Saccharomyces cerevisiae VAC7 Vacuolar segregation protein 7

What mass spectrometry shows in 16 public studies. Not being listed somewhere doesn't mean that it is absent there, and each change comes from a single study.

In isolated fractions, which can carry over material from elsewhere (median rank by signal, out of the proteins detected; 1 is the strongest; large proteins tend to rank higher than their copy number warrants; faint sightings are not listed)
* cultured cells, ER membranes, Rtn1 immunoisolation | rank 450 of 2300 (1 study)
* cultured cells, 6,000 g pellet | rank 650 of 4000 (1 study)
* cultured cells, ER membranes, Elo3 immunoisolation | rank 520 of 2100 (1 study)
* cultured cells, vacuoles | rank 530 of 2000 (2 studies, 520 to 530)
* cultured cells, 1,000 g pellet | rank 740 of 3900 (1 study)
* cultured cells, vacuolar membrane | rank 770 of 2600 (1 study)
* cultured cells, 3,000 g pellet | rank 1100 of 3900 (1 study)

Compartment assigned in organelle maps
* vacuole | yeast cells

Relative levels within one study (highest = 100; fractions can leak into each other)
* fractions of cultured cells: 30 kDa filter retentate 100, 50 kDa filter retentate 57, 100 kDa filter retentate 21
* fractions of cultured cells: 6,000 g pellet 100, 1,000 g pellet 99, 3,000 g pellet 65, 12,000 g pellet 37

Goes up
* wild-type Saccharomyces cerevisiae cells grown in SCD medium; tunicamycin (4 h) vs untreated: 2.7x (n=4)
* whole-cell homogenate of Saccharomyces cerevisiae (strain SSY122) cells grown in SCD medium; 2 ug/ml tunicamycin (3 h) vs untreated: quantified only in tunicamycin (n=3)
* haploid Saccharomyces cerevisiae cells grown in SCD medium; prior heat shock vs no heat shock, 1 h glucose starvation: 1.6x (n=4)

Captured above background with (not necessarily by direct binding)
* cobalt-affinity pull-downs from UV-irradiated Saccharomyces cerevisiae W303 cells; His-Hsc82 pull-down vs untagged strain pull-down: quantified only in His-Hsc82 WT (n=3)
* anti-GFP pull-downs from Saccharomyces cerevisiae cells grown in galactose medium; Hsp78-GFP pull-down vs control pull-down: quantified only in WT Hsp78-GFP (n=4)
* streptavidin pull-downs from Saccharomyces cerevisiae cells; Tpk2-TurboID pull-down vs wild type without TurboID: quantified only in Tpk2-TurboID (n=2)

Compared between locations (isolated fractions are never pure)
* Saccharomyces cerevisiae cells expressing Elo3 bait grown in SCD complete medium; Elo3-isolated ER membranes vs whole cell lysate: 5.4x higher (n=3)
* Saccharomyces cerevisiae cells expressing Rtn1 bait grown in SCD complete medium; Rtn1-isolated ER membranes vs whole cell lysate: 5.6x higher (n=3)

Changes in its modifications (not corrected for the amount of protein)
* S193 phosphorylation (P53950): Saccharomyces cerevisiae wild-type cells grown in synthetic dextrose complete medium; nitrogen starvation vs exponential growth, wild type: 2.9x lower (n=6)
* S203 phosphorylation (P53950): Saccharomyces cerevisiae wild-type cells grown in synthetic dextrose complete medium; nitrogen starvation vs exponential growth, wild type: 3.5x lower (n=6)
* S397 phosphorylation (P53950): Saccharomyces cerevisiae BY4741 cells; starvation vs exponential growth: 30x higher (n=2)
* S406 phosphorylation (P53950): Saccharomyces cerevisiae wild-type cells grown in synthetic dextrose complete medium; nitrogen starvation vs exponential growth, wild type: 20x higher (n=6)
* S494 phosphorylation (P53950): Saccharomyces cerevisiae cells grown in synthetic dextrose complete medium; rim15 deletion vs wild type, both treated with rapamycin for 1 h: 4.5x lower (n=3)
* S494 phosphorylation (P53950): W303 Saccharomyces cerevisiae cells synchronized in G1 with alpha factor and released; nocodazole mitotic arrest (90 min) vs early S-phase (30 min) after release from G1: 2x higher (n=3)
* S494 phosphorylation (P53950): Saccharomyces cerevisiae cells grown in SD medium; heat shock vs exponential growth, both untreated: quantified only in exponential untreated (n=3)
* S494 phosphorylation (P53950): Saccharomyces cerevisiae wild-type cells grown in synthetic dextrose complete medium; nitrogen starvation vs exponential growth, wild type: 2.5x lower (n=6)
* S599 phosphorylation (P53950): Saccharomyces cerevisiae BY4741 cells; starvation vs exponential growth: 2x lower (n=2)
* S602 phosphorylation (P53950): Saccharomyces cerevisiae BY4741 cells; starvation vs exponential growth: 2.2x lower (n=2)
* S646 phosphorylation (P53950): Saccharomyces cerevisiae BY4741 cells; starvation vs exponential growth: 2.9x higher (n=2)
* S648 phosphorylation (P53950): Saccharomyces cerevisiae BY4741 cells; starvation vs exponential growth: 1.5x higher (n=2)
* S689 phosphorylation (P53950): Saccharomyces cerevisiae wild-type cells grown in synthetic dextrose complete medium; nitrogen starvation vs exponential growth, wild type: 2.8x lower (n=6)
* T230 phosphorylation (P53950): Saccharomyces cerevisiae wild-type cells grown in synthetic dextrose complete medium; nitrogen starvation vs exponential growth, wild type: 3.4x lower (n=6)
* T230 phosphorylation (P53950): Saccharomyces cerevisiae BY4741 cells; starvation vs exponential growth: 4.1x higher (n=2)